== Collapsin response mediator protein 5.1 (dpysl5a), Danio rerio ==

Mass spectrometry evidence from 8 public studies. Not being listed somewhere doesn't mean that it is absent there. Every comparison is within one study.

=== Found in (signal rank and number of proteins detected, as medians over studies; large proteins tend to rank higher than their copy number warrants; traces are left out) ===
tectum and habenula | #48 of 720 (1 study)
telencephalon | #49 of 700 (1 study)
medulla oblongata | #83 of 580 (1 study)
larva | #490 of 3700 (2 studies, 260 to 720)
eye | #520 of 2700 (1 study)
PAC2 cells | #2100 of 6400 (1 study)
atrium | #2500 of 5300 (1 study)
larval trunk | #2700 of 5700 (1 study)

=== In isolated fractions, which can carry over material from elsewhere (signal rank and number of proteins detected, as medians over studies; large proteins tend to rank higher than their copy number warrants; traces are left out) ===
brain, myelin | #56 of 480 (1 study)
retina photoreceptors, outer segments | #170 of 1000 (1 study)

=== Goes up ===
whole eyes of adult zebrafish; bbs1 knockout vs wild type: 2.1-fold (n=4)

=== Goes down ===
zebrafish PAC2 embryonic cell line cultured cells; day 14 (stationary phase) vs day 8 (exponential phase): 1.5-fold (n=4)
zebrafish PAC2 embryonic cell line cultured cells; day 28 (late stationary phase) vs day 4 (early exponential phase): 1.7-fold (n=3)
zebrafish PAC2 embryonic cell line cultured cells; day 18 (early stationary phase) vs day 7 (mid-exponential phase): 1.6-fold (n=3)